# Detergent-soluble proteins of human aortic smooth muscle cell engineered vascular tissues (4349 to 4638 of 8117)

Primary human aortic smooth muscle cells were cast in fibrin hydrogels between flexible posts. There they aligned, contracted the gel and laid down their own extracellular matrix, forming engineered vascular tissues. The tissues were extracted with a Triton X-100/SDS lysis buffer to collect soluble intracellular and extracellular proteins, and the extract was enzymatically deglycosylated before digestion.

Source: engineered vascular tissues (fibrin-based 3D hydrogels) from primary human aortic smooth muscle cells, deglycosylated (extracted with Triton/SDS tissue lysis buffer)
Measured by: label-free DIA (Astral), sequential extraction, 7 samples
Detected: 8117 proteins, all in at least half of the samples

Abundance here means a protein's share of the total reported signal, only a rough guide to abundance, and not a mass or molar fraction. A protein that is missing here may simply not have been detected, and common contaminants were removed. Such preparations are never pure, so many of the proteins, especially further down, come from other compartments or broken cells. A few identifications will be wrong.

Symbol,Accession,Protein name,Abundance (ppm),Known location
MCM4,P33991,DNA replication licensing factor MCM4,13,nucleus and chromosome
USP40,Q9NVE5,Ubiquitin carboxyl-terminal hydrolase 40,13,
HPS6,Q86YV9,BLOC-2 complex member HPS6,13,microsome membrane and cytoplasm
DNM1,Q05193,Dynamin-1,13,cell membrane and membrane
TGFBRAP1,Q8WUH2,Transforming growth factor-beta receptor-associated protein 1,13,cytoplasm and early endosome
GIPC1,O14908,PDZ domain-containing protein GIPC1,13,cytoplasm and membrane
CYBC1,Q9BQA9,Cytochrome b-245 chaperone 1,13,endoplasmic reticulum
ARL10,Q8N8L6,ADP-ribosylation factor-like protein 10,13,
NABP2,A6QLK2,SOSS complex subunit B1,13,nucleus
FIG4,Q92562,Polyphosphoinositide phosphatase,13,endosome membrane
RNF14,Q9UBS8,E3 ubiquitin-protein ligase RNF14,13,cytoplasm and nucleus
RAB33B,Q9H082,Ras-related protein Rab-33B,13,Golgi and preautophagosomal structure membrane
PTER,Q96BW5,N-acetyltaurine hydrolase,13,cytoplasm and cytosol
IGFALS,P35858,Insulin-like growth factor-binding protein complex acid labile subunit,13,secreted and extracellular space
ABCB8,Q9NUT2,Mitochondrial potassium channel ATP-binding subunit,13,mitochondrion
PTGR2,Q8N8N7,Prostaglandin reductase 2,13,cytoplasm
AFDN,P55196,Afadin,13,cell junction and adherens junction
THSD4,Q6ZMP0,Thrombospondin type-1 domain-containing protein 4,13,secreted and extracellular space
SIPA1L1,O43166,Signal-induced proliferation-associated 1-like protein 1,13,cytoplasm and cytoskeleton
ITGA4,P13612,Integrin alpha-4,13,membrane
GALT,P07902,Galactose-1-phosphate uridylyltransferase,13,
EFR3A,Q14156,Protein EFR3 homolog A,13,cell membrane and cytoplasm
B4GALT4,O60513,"Beta-1,4-galactosyltransferase 4",13,Golgi and secreted
PUS7,Q96PZ0,Pseudouridylate synthase 7 homolog,13,nucleus
IFT25,Q9Y547,Intraflagellar transport protein 25 homolog,13,cell projection and cilium
RFC2,P35250,Replication factor C subunit 2,13,nucleus
DDX41,Q9UJV9,Probable ATP-dependent RNA helicase DDX41,13,nucleus and cytoplasm
ACVR1,Q04771,Activin receptor type-1,13,membrane
GDAP1,A6QQZ0,Ganglioside-induced differentiation-associated protein 1,13,mitochondrion and cytoplasm
PCDH7,O60245,Protocadherin-7,13,cell membrane
ATP8B1,O43520,Phospholipid-transporting ATPase IC,13,cell membrane and apical cell membrane
PPP1R14C,Q8TAE6,Protein phosphatase 1 regulatory subunit 14C,13,cytoplasm and membrane
REEP3,Q6NUK4,Receptor expression-enhancing protein 3,13,endoplasmic reticulum
REPS1,Q96D71,RalBP1-associated Eps domain-containing protein 1,13,membrane and clathrin-coated pit
SREBF2,Q12772,Sterol regulatory element-binding protein 2,13,endoplasmic reticulum and Golgi
NFKB1,P19838,Nuclear factor NF-kappa-B p105 subunit,13,cytoplasm and nucleus
RBM22,Q3B7L8,Pre-mRNA-splicing factor RBM22,13,nucleus and cytoplasm
USP11,P51784,Ubiquitin carboxyl-terminal hydrolase 11,13,nucleus and cytoplasm
CMTR1,Q8N1G2,Cap-specific mRNA (nucleoside-2'-O-)-methyltransferase 1,13,nucleus
ARL5A,Q2KJ96,ADP-ribosylation factor-like protein 5A,13,
MED9,Q9NWA0,Mediator of RNA polymerase II transcription subunit 9,13,nucleus
RUNX1,Q01196,Runt-related transcription factor 1,13,nucleus
LPA,P08519,Apolipoprotein(a),13,
ORM2,P19652,Alpha-1-acid glycoprotein 2,13,secreted
PARP14,Q460N5,Protein mono-ADP-ribosyltransferase PARP14,13,nucleus and cytoplasm
ZNF598,Q86UK7,E3 ubiquitin-protein ligase ZNF598,13,cytoplasm and cytosol
GTF3C5,Q9Y5Q8,General transcription factor 3C polypeptide 5,13,nucleus
IFT22,Q9H7X7,Intraflagellar transport protein 22 homolog,13,cell projection and cilium
TRAPPC9,Q96Q05,Trafficking protein particle complex subunit 9,13,Golgi and endoplasmic reticulum
MAN2C1,Q9NTJ4,Alpha-mannosidase 2C1,13,cytoplasm
ADH1C,P00326,Alcohol dehydrogenase 1C,13,cytoplasm
TTL,Q8NG68,Tubulin--tyrosine ligase,13,
UEVLD,Q8IX04,Ubiquitin-conjugating enzyme E2 variant 3,13,
VPS13A,Q96RL7,Intermembrane lipid transfer protein VPS13A,13,mitochondrion and endoplasmic reticulum
DIPK2A,Q8NDZ4,Divergent protein kinase domain 2A,13,cytoplasmic vesicle and copi-coated vesicle
HSCB,Q8IWL3,Iron-sulfur cluster co-chaperone protein HscB,13,cytoplasm and mitochondrion
UBE2A,P49459,Ubiquitin-conjugating enzyme E2 A,13,late endosome and lysosome
F13B,P05160,Coagulation factor XIII B chain,13,secreted
PHKG2,P15735,"Phosphorylase b kinase gamma catalytic chain, liver/testis isoform",13,
KATNAL1,Q9BW62,Katanin p60 ATPase-containing subunit A-like 1,13,cytoplasm and cytoskeleton
UBR1,Q8IWV7,E3 ubiquitin-protein ligase UBR1,13,cytoplasm and cytosol
CHUK,O15111,Inhibitor of nuclear factor kappa-B kinase subunit alpha,13,cytoplasm and nucleus
SACS,Q9NZJ4,Sacsin,13,cytoplasm
TRMT5,Q32P41,tRNA (guanine(37)-N(1))-methyltransferase,13,mitochondrion and nucleus
RASSF8,Q8NHQ8,Ras association domain-containing protein 8,13,
CALHM2,Q2HJ63,Calcium homeostasis modulator protein 2,13,cell membrane
EEF2K,O00418,Eukaryotic elongation factor 2 kinase,13,
ANAPC1,Q9H1A4,Anaphase-promoting complex subunit 1,13,
RAP1A,P62833,Ras-related protein Rap-1A,13,cell membrane and cytoplasm
PTDSS2,Q9BVG9,Phosphatidylserine synthase 2,13,endoplasmic reticulum
PHC2,Q8IXK0,Polyhomeotic-like protein 2,13,nucleus
PPP6R3,Q5H9R7,Serine/threonine-protein phosphatase 6 regulatory subunit 3,13,cytoplasm and nucleus
NCS1,P62166,Neuronal calcium sensor 1,13,Golgi and postsynaptic density
SNED1,Q8TER0,"Sushi, nidogen and EGF-like domain-containing protein 1",13,secreted and extracellular space
GPR89A/GPR89B,B7ZAQ6,Golgi pH regulator A,13,Golgi
ATXN3,P54252,Ataxin-3,13,nucleus and lysosome
MRPS6,P82932,Small ribosomal subunit protein bS6m,13,mitochondrion
CTDNEP1,O95476,CTD nuclear envelope phosphatase 1,13,endoplasmic reticulum and nucleus
UBASH3B,Q8TF42,Ubiquitin-associated and SH3 domain-containing protein B,13,cytoplasm and nucleus
MCM6,Q14566,DNA replication licensing factor MCM6,13,nucleus and chromosome
NRBF2,Q96F24,Nuclear receptor-binding factor 2,13,nucleus and cytoplasm
HIST2H3D,P84227,Histone H3.2,13,nucleus and chromosome
ABHD17B,Q5VST6,Alpha/beta hydrolase domain-containing protein 17B,13,cell membrane and recycling endosome membrane
GEMIN5,Q8TEQ6,Gem-associated protein 5,13,nucleus and nucleoplasm
REEP4,Q9H6H4,Receptor expression-enhancing protein 4,13,endoplasmic reticulum
ZC3H7A,Q8IWR0,Zinc finger CCCH domain-containing protein 7A,13,nucleus
TMEM9B,Q9NQ34,Transmembrane protein 9B,13,lysosome and early endosome membrane
ITFG1,Q8TB96,T-cell immunomodulatory protein,13,secreted and membrane
CCDC43,Q96MW1,Coiled-coil domain-containing protein 43,13,
SLC38A2,Q96QD8,Sodium-coupled neutral amino acid symporter 2,13,cell membrane
CES2,O00748,Cocaine esterase,13,endoplasmic reticulum
ABCB10,Q9NRK6,"ATP-binding cassette sub-family B member 10, mitochondrial",13,mitochondrion
SLIT3,O75094,Slit homolog 3 protein,13,secreted
APOBEC3F,Q8IUX4,DNA dC->dU-editing enzyme APOBEC-3F,13,cytoplasm and p-body
RPTOR,Q8N122,Regulatory-associated protein of mTOR,13,lysosome and cytoplasm
DGKD,Q16760,Diacylglycerol kinase delta,13,membrane and clathrin-coated pit
MRPL51,Q4U2R6,Large ribosomal subunit protein mL51,13,mitochondrion
SNX29,Q8TEQ0,Sorting nexin-29,13,
IRF2BP1,Q8IU81,Interferon regulatory factor 2-binding protein 1,13,nucleus
DDX27,Q96GQ7,Probable ATP-dependent RNA helicase DDX27,13,nucleus and nucleolus
ALG9,Q9H6U8,"Alpha-1,2-mannosyltransferase ALG9",13,endoplasmic reticulum
TWSG1,Q9GZX9,Twisted gastrulation protein homolog 1,13,secreted
RARS2,Q5T160,"Probable arginine--tRNA ligase, mitochondrial",13,mitochondrion
SYS1,Q8N2H4,Protein SYS1 homolog,13,Golgi
DAB2IP,Q5VWQ8,Disabled homolog 2-interacting protein,13,cytoplasm and cell membrane
PALMD,Q9NP74,Palmdelphin,13,cytoplasm and cell projection
FBXO30,Q8TB52,F-box only protein 30,13,
MKRN2,Q9H000,E3 ubiquitin-protein ligase makorin-2,13,cytoplasm and nucleus
PDE6D,O43924,"Retinal rod rhodopsin-sensitive cGMP 3',5'-cyclic phosphodiesterase subunit delta",13,cytoplasm and cytosol
BRAF,P15056,Serine/threonine-protein kinase B-raf,13,nucleus and cytoplasm
RBBP5,Q15291,Retinoblastoma-binding protein 5,13,nucleus
RHBDF1,Q96CC6,Inactive rhomboid protein 1,13,endoplasmic reticulum and Golgi
B3GLCT,Q6Y288,"Beta-1,3-glucosyltransferase",12,endoplasmic reticulum
GNL2,Q13823,Nucleolar GTP-binding protein 2,12,nucleus and nucleolus
BBS7,Q8IWZ6,BBSome complex member BBS7,12,cell projection and cilium membrane
POLR1G,O15446,DNA-directed RNA polymerase I subunit RPA34,12,nucleus and nucleolus
HLCS,P50747,Biotin--protein ligase,12,cytoplasm and mitochondrion
C2CD2,Q9Y426,C2 domain-containing protein 2,12,membrane
SNX24,Q17QS1,Sorting nexin-24,12,cytoplasmic vesicle membrane
UNC93B1,Q9H1C4,Protein unc-93 homolog B1,12,endoplasmic reticulum and endosome
SCLY,Q96I15,Selenocysteine lyase,12,cytoplasm and cytosol
ITPRIPL2,Q3MIP1,"Inositol 1,4,5-trisphosphate receptor-interacting protein-like 2",12,membrane
OSBPL5,Q9H0X9,Oxysterol-binding protein-related protein 5,12,endoplasmic reticulum
ST3GAL4,Q11206,"CMP-N-acetylneuraminate-beta-galactosamide-alpha-2,3-sialyltransferase 4",12,Golgi and secreted
ALG13,Q9NP73,UDP-N-acetylglucosamine transferase subunit ALG13,12,endoplasmic reticulum
SPTLC2,O15270,Serine palmitoyltransferase 2,12,endoplasmic reticulum
HLTF,Q14527,Helicase-like transcription factor,12,cytoplasm and nucleus
ZCCHC24,Q8N2G6,Zinc finger CCHC domain-containing protein 24,12,
UTP14A,Q9BVJ6,U3 small nucleolar RNA-associated protein 14 homolog A,12,nucleus and nucleolus
SBNO1,A3KN83,Protein strawberry notch homolog 1,12,nucleus
MYO5A,Q9Y4I1,Unconventional myosin-Va,12,
TRAF3,Q13114,TNF receptor-associated factor 3,12,cytoplasm and endosome
BNIP3L,O60238,BCL2/adenovirus E1B 19 kDa protein-interacting protein 3-like,12,nucleus and endoplasmic reticulum
RINT1,Q6NUQ1,RAD50-interacting protein 1,12,cytoplasm and endoplasmic reticulum
CPNE8,Q86YQ8,Copine-8,12,
BAK1,Q16611,Bcl-2 homologous antagonist/killer,12,mitochondrion
MBLAC2,Q68D91,Acyl-coenzyme A thioesterase MBLAC2,12,endoplasmic reticulum and cell membrane
CNOT9,Q92600,CCR4-NOT transcription complex subunit 9,12,nucleus and cytoplasm
RASA2,Q15283,Ras GTPase-activating protein 2,12,cytoplasm and perinuclear region
PTPN2,P17706,Tyrosine-protein phosphatase non-receptor type 2,12,endoplasmic reticulum and nucleus
FAM180A,Q6UWF9,Protein FAM180A,12,secreted
DTNA,Q9Y4J8,Dystrobrevin alpha,12,cytoplasm and synapse
ARL6IP6,Q8N6S5,ADP-ribosylation factor-like protein 6-interacting protein 6,12,nucleus
PRORP,O15091,Mitochondrial ribonuclease P catalytic subunit,12,mitochondrion
DUS3L,Q96G46,tRNA-dihydrouridine(47) synthase [NAD(P)(+)]-like,12,
KLHL36,Q8N4N3,Kelch-like protein 36,12,
CDKAL1,Q5VV42,Threonylcarbamoyladenosine tRNA methylthiotransferase,12,endoplasmic reticulum
SENP8,Q96LD8,Sentrin-specific protease 8,12,
CPZ,Q66K79,Carboxypeptidase Z,12,secreted and extracellular space
P4HTM,Q9NXG6,Transmembrane prolyl 4-hydroxylase,12,endoplasmic reticulum
LPCAT4,Q643R3,Lysophospholipid acyltransferase LPCAT4,12,endoplasmic reticulum
TBC1D10A,Q9BXI6,TBC1 domain family member 10A,12,cell projection and microvillus
SIN3A,Q96ST3,Paired amphipathic helix protein Sin3a,12,nucleus and nucleolus
GNPTG,Q9UJJ9,N-acetylglucosamine-1-phosphotransferase subunit gamma,12,secreted and Golgi
RFC3,P40938,Replication factor C subunit 3,12,nucleus
FRMD6,Q96NE9,FERM domain-containing protein 6,12,cytoplasm and cell membrane
BRPF1,P55201,Peregrin,12,nucleus and chromosome
FCHSD1,Q86WN1,F-BAR and double SH3 domains protein 1,12,cytoplasm and perikaryon
EVA1B,Q9NVM1,Protein eva-1 homolog B,12,membrane
SLC9A1,P19634,Sodium/hydrogen exchanger 1,12,cell membrane and basolateral cell membrane
NELFCD,Q8IXH7,Negative elongation factor C/D,12,nucleus
SNX11,Q9Y5W9,Sorting nexin-11,12,cell membrane and endosome
TBL3,Q12788,Transducin beta-like protein 3,12,nucleus and nucleolus
SLC35A2,P78381,UDP-galactose translocator,12,endoplasmic reticulum and Golgi
SULT1B1,O43704,Sulfotransferase 1B1,12,cytoplasm
ZFAND1,Q8TCF1,AN1-type zinc finger protein 1,12,cytoplasm and stress granule
ASCC1,Q8N9N2,Activating signal cointegrator 1 complex subunit 1,12,nucleus
SMG8,Q8ND04,Nonsense-mediated mRNA decay factor SMG8,12,
CDC40,O60508,Pre-mRNA-processing factor 17,12,nucleus
SDR39U1,Q9NRG7,Epimerase family protein SDR39U1,12,
AP4M1,O00189,AP-4 complex subunit mu-1,12,Golgi and early endosome
CPM,P14384,Carboxypeptidase M,12,cell membrane
TPGS2,Q68CL5,Tubulin polyglutamylase complex subunit 2,12,cytoplasm and cytoskeleton
FBXL20,Q58DG6,F-box/LRR-repeat protein 20,12,cytoplasm
BIRC6,Q9NR09,Dual E2 ubiquitin-conjugating enzyme/E3 ubiquitin-protein ligase BIRC6,12,Golgi and endosome
SURF6,O75683,Surfeit locus protein 6,12,nucleus and nucleoplasm
RBM5,P52756,RNA-binding protein 5,12,nucleus
KDM1A,O60341,Lysine-specific histone demethylase 1A,12,nucleus and chromosome
ERF,P50548,ETS domain-containing transcription factor ERF,12,nucleus
SZRD1,Q2KI04,SUZ RNA-binding domain-containing,12,
LIG4,P49917,DNA ligase 4,12,nucleus
NUB1,Q9Y5A7,NEDD8 ultimate buster 1,12,nucleus
PPP1R13L,Q8WUF5,RelA-associated inhibitor,12,cytoplasm and nucleus
SMNDC1,O75940,Survival of motor neuron-related-splicing factor 30,12,nucleus and cajal body
INTS7,Q1RMS6,Integrator complex subunit 7,12,nucleus and chromosome
GID8,Q9NWU2,Glucose-induced degradation protein 8 homolog,12,cytoplasm and nucleus
GOLM2,Q6P4E1,Protein GOLM2,12,membrane
TUBGCP3,Q96CW5,Gamma-tubulin complex component 3,12,cytoplasm and cytoskeleton
SMARCA1,P28370,SWI/SNF-related matrix-associated actin-dependent regulator of chromatin subfamily A member 1,12,nucleus and chromosome
THG1L,Q9NWX6,Probable tRNA(His) guanylyltransferase,12,cytoplasm and mitochondrion
PHYH,O14832,"Phytanoyl-CoA dioxygenase, peroxisomal",12,peroxisome
MOCS3,O95396,Adenylyltransferase and sulfurtransferase MOCS3,12,cytoplasm and cytosol
TRIR,Q9BQ61,Telomerase RNA component interacting RNase,12,
SRP19,P09132,Signal recognition particle 19 kDa protein,12,cytoplasm and nucleus
MED20,Q9H944,Mediator of RNA polymerase II transcription subunit 20,12,nucleus
AHR,P35869,Aryl hydrocarbon receptor,12,cytoplasm and nucleus
C14orf119,Q9NWQ9,Uncharacterized protein C14orf119,12,mitochondrion
GATAD2A,Q86YP4,Transcriptional repressor p66-alpha,12,nucleus and chromosome
TTC28,Q96AY4,Tetratricopeptide repeat protein 28,12,cytoplasm and cytoskeleton
TRIM2,Q9C040,Tripartite motif-containing protein 2,12,cytoplasm
LBH,Q53QV2,Protein LBH,12,nucleus and cytoplasm
RAMAC,Q9BTL3,RNA guanine-N7 methyltransferase activating subunit,12,nucleus
RPP25L,Q8N5L8,Ribonuclease P protein subunit p25-like protein,12,nucleus
TMEM231,Q9H6L2,Transmembrane protein 231,12,cell projection and cilium membrane
ALG12,Q9BV10,"Dol-P-Man:Man(7)GlcNAc(2)-PP-Dol alpha-1,6-mannosyltransferase",12,endoplasmic reticulum
MANEA,Q5SRI9,"Glycoprotein endo-alpha-1,2-mannosidase",12,Golgi
STK25,O00506,Serine/threonine-protein kinase 25,12,cytoplasm and Golgi
NDUFAF7,Q7L592,"Protein arginine methyltransferase NDUFAF7, mitochondrial",12,mitochondrion
ZZEF1,O43149,Zinc finger ZZ-type and EF-hand domain-containing protein 1,12,
PBLD,P30039,Phenazine biosynthesis-like domain-containing protein,12,
CDC123,O75794,Translation initiation factor eIF2 assembly protein,12,cytoplasm
FBXO4,Q9UKT5,F-box only protein 4,12,cytoplasm
NEDD4L,Q96PU5,E3 ubiquitin-protein ligase NEDD4-like,12,cytoplasm and Golgi
SLC43A3,Q8NBI5,Equilibrative nucleobase transporter 1,12,basolateral cell membrane
PLEKHH3,Q7Z736,Pleckstrin homology domain-containing family H member 3,12,
KIF3B,O15066,Kinesin-like protein KIF3B,12,cytoplasm and cytoskeleton
NMNAT1,Q9HAN9,Nicotinamide/nicotinic acid mononucleotide adenylyltransferase 1,12,nucleus
NCOR2,Q9Y618,Nuclear receptor corepressor 2,12,nucleus
SNUPN,O95149,Snurportin-1,12,nucleus and cytoplasm
DCAF16,Q9NXF7,DDB1- and CUL4-associated factor 16,12,nucleus
LBR,Q14739,Delta(14)-sterol reductase LBR,12,nucleus and endoplasmic reticulum
RBM27,Q9P2N5,RNA-binding protein 27,12,cytoplasm and nucleus
MEF2D,Q14814,Myocyte-specific enhancer factor 2D,12,nucleus
URI1,O94763,Unconventional prefoldin RPB5 interactor 1,12,nucleus and cytoplasm
LRRN4CL,Q8ND94,LRRN4 C-terminal-like protein,12,membrane
NOP9,Q86U38,Nucleolar protein 9,12,
CD200,P41217,OX-2 membrane glycoprotein,12,cell membrane
MPDZ,O75970,Multiple PDZ domain protein,12,cell membrane and apical cell membrane
ECSIT,Q9BQ95,"Evolutionarily conserved signaling intermediate in Toll pathway, mitochondrial",12,cytoplasm and nucleus
GAMT,Q14353,Guanidinoacetate N-methyltransferase,12,
PPP3CC,P48454,Serine/threonine-protein phosphatase 2B catalytic subunit gamma isoform,12,mitochondrion
DHX38,Q92620,Pre-mRNA-splicing factor ATP-dependent RNA helicase PRP16,12,nucleus
TNS2,Q63HR2,Tensin-2,12,cell junction and focal adhesion
KIAA1143,Q96AT1,Uncharacterized protein KIAA1143,12,
VAT1L,Q9HCJ6,Synaptic vesicle membrane protein VAT-1 homolog-like,12,
CASTOR2,A6NHX0,Cytosolic arginine sensor for mTORC1 subunit 2,12,cytoplasm and cytosol
PRPF38A,Q0P5I6,Pre-mRNA-splicing factor 38A,12,nucleus
NUP188,Q5SRE5,Nucleoporin NUP188,12,nucleus and nuclear pore complex
LRCH4,O75427,Leucine-rich repeat and calponin homology domain-containing protein 4,12,cell membrane
MAPK9,P45984,Mitogen-activated protein kinase 9,12,cytoplasm and nucleus
UGCG,Q16739,Ceramide glucosyltransferase,12,Golgi
AIFM2,Q9BRQ8,Ferroptosis suppressor protein 1,12,lipid droplet and cell membrane
MTMR14,Q8NCE2,"Phosphatidylinositol-3,5-bisphosphate 3-phosphatase MTMR14",12,cytoplasm
STX2,P32856,Syntaxin-2,12,membrane
MDK,P21741,Midkine,12,secreted
MED8,Q96G25,Mediator of RNA polymerase II transcription subunit 8,12,nucleus
USP48,Q86UV5,Ubiquitin carboxyl-terminal hydrolase 48,12,cytoplasm and nucleus
IFIT3,O14879,Interferon-induced protein with tetratricopeptide repeats 3,12,cytoplasm and mitochondrion
VPS39,Q96JC1,Vam6/Vps39-like protein,12,cytoplasm and lysosome
GCC2,Q8IWJ2,GRIP and coiled-coil domain-containing protein 2,12,cytoplasm and Golgi
USP24,Q9UPU5,Ubiquitin carboxyl-terminal hydrolase 24,12,
MARK2,Q7KZI7,Serine/threonine-protein kinase MARK2,12,cell membrane and cytoplasm
PARD3,Q8TEW0,Partitioning defective 3 homolog,12,cytoplasm and endomembrane system
MYO18A,Q92614,Unconventional myosin-XVIIIa,12,Golgi and cytoplasm
HSD17B11,Q8NBQ5,Estradiol 17-beta-dehydrogenase 11,12,endoplasmic reticulum and lipid droplet
NGLY1,Q96IV0,Peptide-N(4)-(N-acetyl-beta-glucosaminyl)asparagine amidase,12,cytoplasm
BBS4,Q96RK4,BBSome complex member BBS4,12,cytoplasm and cytoskeleton
AQP1,P29972,Aquaporin-1,12,cell membrane
TMA16,Q96EY4,Translation machinery-associated protein 16,12,nucleus
GRB10,Q13322,Growth factor receptor-bound protein 10,12,cytoplasm
ADAM15,Q13444,Disintegrin and metalloproteinase domain-containing protein 15,12,endomembrane system and cell junction
OTUD4,Q01804,OTU domain-containing protein 4,12,cytoplasm and nucleus
ZC3H18,Q86VM9,Zinc finger CCCH domain-containing protein 18,12,nucleus
CEP44,Q9C0F1,Centrosomal protein of 44 kDa,12,cytoplasm and cytoskeleton
MSRB2,Q9Y3D2,"Methionine-R-sulfoxide reductase B2, mitochondrial",12,mitochondrion
MIER1,Q8N108,Mesoderm induction early response protein 1,12,nucleus and cytoplasm
KRI1,Q8N9T8,Protein KRI1 homolog,12,
RABEPK,Q7Z6M1,Rab9 effector protein with kelch motifs,12,cytoplasm and endosome membrane
DPH5,Q9H2P9,Diphthine methyl ester synthase,12,
OGFOD3,Q6PK18,2-oxoglutarate and iron-dependent oxygenase domain-containing protein 3,12,membrane
FABP1,P07148,"Fatty acid-binding protein, liver",12,cytoplasm
MRFAP1,Q9Y605,MORF4 family-associated protein 1,12,nucleus and cytoplasm
CIAO2A,Q9H5X1,Cytosolic iron-sulfur assembly component 2A,12,cytoplasm
UTP3,Q9NQZ2,Something about silencing protein 10,12,nucleus and nucleolus
SRFBP1,Q8NEF9,Serum response factor-binding protein 1,12,cytoplasm and perinuclear region
NXT2,Q9NPJ8,NTF2-related export protein 2,11,nucleus and cytoplasm
MICA,Q29983,MHC class I polypeptide-related sequence A,11,cell membrane and cytoplasm
NELFE,P18615,Negative elongation factor E,11,nucleus and chromosome
TNFRSF12A,Q9NP84,Tumor necrosis factor receptor superfamily member 12A,11,membrane
SRPK2,P78362,SRSF protein kinase 2,11,cytoplasm and nucleus
CRIM1,Q9NZV1,Cysteine-rich motor neuron 1 protein,11,secreted and cell membrane
PAFAH2,Q99487,"Platelet-activating factor acetylhydrolase 2, cytoplasmic",11,cytoplasm and membrane
STIM2,Q9P246,Stromal interaction molecule 2,11,endoplasmic reticulum
METTL1,Q9UBP6,tRNA (guanine-N(7)-)-methyltransferase,11,nucleus
CLNS1A,P54105,Methylosome subunit pICln,11,cytoplasm and cytosol
CARD6,Q9BX69,Caspase recruitment domain-containing protein 6,11,
SRPX2,O60687,Sushi repeat-containing protein SRPX2,11,secreted and cytoplasm
BRI3BP,Q8WY22,BRI3-binding protein,11,mitochondrion
IRF9,Q00978,Interferon regulatory factor 9,11,cytoplasm and nucleus
TSC2,P49815,Tuberin,11,lysosome and cytoplasm